# Felis catus CHMP4B (Charged multivesicular body protein 4B) [M3WXJ4]

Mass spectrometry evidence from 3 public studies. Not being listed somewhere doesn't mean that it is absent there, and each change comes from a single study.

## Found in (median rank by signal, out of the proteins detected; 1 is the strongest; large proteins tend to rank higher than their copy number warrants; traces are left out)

* brain: rank 840 of 1300 (1 study)
* skeletal muscle: rank 1200 of 2100 (1 study)
* oocytes: rank 2100 of 3200 (1 study)